## Remdesivir plus ivermectin versus vehicle in coronavirus-infected mouse H2.35 cells

Mouse H2.35 hepatocyte-derived cells were infected with murine hepatitis virus A59, a model betacoronavirus. They were then cultured for 24 hours with 0.3 µM remdesivir plus 6 µM ivermectin, or with DMSO vehicle. Remdesivir is a nucleotide analogue that stalls the viral RNA-dependent RNA polymerase, and ivermectin is an antiparasitic macrocyclic lactone reported to act on host processes such as nuclear import.

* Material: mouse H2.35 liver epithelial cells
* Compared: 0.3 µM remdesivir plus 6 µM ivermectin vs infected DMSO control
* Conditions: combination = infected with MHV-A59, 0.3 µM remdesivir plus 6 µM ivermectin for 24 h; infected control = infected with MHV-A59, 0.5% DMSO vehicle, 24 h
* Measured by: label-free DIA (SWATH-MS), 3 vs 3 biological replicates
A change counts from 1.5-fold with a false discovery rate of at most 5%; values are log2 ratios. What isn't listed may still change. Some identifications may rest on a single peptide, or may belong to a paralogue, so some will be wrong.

Of 2900 proteins tested, 26 were higher and 9 lower in “combination” than in “infected control”.

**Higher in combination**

| gene | name | log2 fold change | same direction in | q |
| --- | --- | --- | --- | --- |
| Col4a2 | Collagen alpha-2(IV) chain | +5.8 | 3/3 | 0.005 |
| Mrfap1 | MORF4 family-associated protein 1 | +3.8 | 3/3 | 0.02 |
| Cdt1 | DNA replication factor Cdt1 | +3.5 | 3/3 | 0.01 |
| Hmox1 | Heme oxygenase 1 | +3.4 | 3/3 | 0.005 |
| Ppt1 | Palmitoyl-protein thioesterase 1 | +3.0 | 3/3 | 0.04 |
| Txndc15 | Thioredoxin domain-containing protein 15 | +2.9 | 3/3 | 0.04 |
| Fth1 | Ferritin heavy chain | +2.6 | 3/3 | 0.03 |
| Cdkn2a | Cyclin-dependent kinase inhibitor 2A | +2.5 | 3/3 | 0.02 |
| Ctsl | Procathepsin L | +2.3 | 3/3 | 0.01 |
| Sqle | Squalene monooxygenase | +2.2 | 3/3 | 0.05 |
| Atp6ap2 | Renin receptor | +2.1 | 3/3 | 0.05 |
| Col6a1 | Collagen alpha-1(VI) chain | +2.1 | 3/3 | 0.04 |
| Mfge8 | Lactadherin | +2.1 | 3/3 | 0.005 |
| Lamb2 | Laminin subunit beta-2 | +2.1 | 3/3 | 0.04 |
| Asah1 | Acid ceramidase | +2.0 | 3/3 | 0.04 |
| Golm1 | Golgi membrane protein 1 | +2.0 | 3/3 | 0.01 |
| Lama5 | Laminin subunit alpha-5 | +2.0 | 3/3 | 0.006 |
| Cox20 | Cytochrome c oxidase assembly protein COX20, mitochondrial | +1.9 | 3/3 | 0.03 |
| Pkn1 | Serine/threonine-protein kinase N1 | +1.8 | 3/3 | 0.04 |
| Tmem126a | Transmembrane protein 126A | +1.6 | 3/3 | 0.03 |
| H2-K1 | H-2 class I histocompatibility antigen, K-D alpha chain | +1.5 | 3/3 | 0.01 |
| Glul | Glutamine synthetase | +1.5 | 3/3 | 0.01 |
| Pld3 | 5'-3' exonuclease PLD3 | +1.5 | 3/3 | 0.01 |
| Arsa | Arylsulfatase A | +1.3 | 3/3 | 0.05 |
| Hexb | Beta-hexosaminidase subunit beta | +1.1 | 3/3 | 0.05 |
| Cth | Cystathionine gamma-lyase | +0.8 | 3/3 | 0.04 |

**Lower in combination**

| symbol | protein name | matched species | log2 fold change | same direction in | q |
| --- | --- | --- | --- | --- | --- |
| S | Spike glycoprotein | Murine coronavirus | -7.3 | 3/3 | 1e-06 |
| M | Membrane protein | Murine coronavirus | -6.6 | 3/3 | 0.005 |
| N | Nucleoprotein | Murine coronavirus | -5.3 | 3/3 | 2e-06 |
| Brd7 | Bromodomain-containing protein 7 | Mus musculus | -2.5 | 3/3 | 0.04 |
| Junb | Transcription factor JunB | Mus musculus | -2.2 | 3/3 | 0.04 |
| Epha2 | Ephrin type-A receptor 2 | Mus musculus | -1.2 | 3/3 | 0.03 |

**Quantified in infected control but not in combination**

| symbol | protein name | matched species | replicates detected |
| --- | --- | --- | --- |
| 5a | Non-structural protein of 12.7 kDa | Murine coronavirus | 3/3 |
| Jun | Transcription factor Jun | Mus musculus | 3/3 |
| Plk2 | Serine/threonine-protein kinase PLK2 | Mus musculus | 3/3 |

Spike, membrane and nucleoprotein fall sharply, showing strong suppression of viral replication. The host proteins that rise include lysosomal hydrolases (cathepsin L, Ppt1, acid ceramidase, Hexb, arylsulfatase A) and the stress-responsive heme oxygenase 1 and ferritin heavy chain. Uninfected cells show many of the same differences, so part of this list reflects the loss of infection rather than a direct action of the drugs on the host.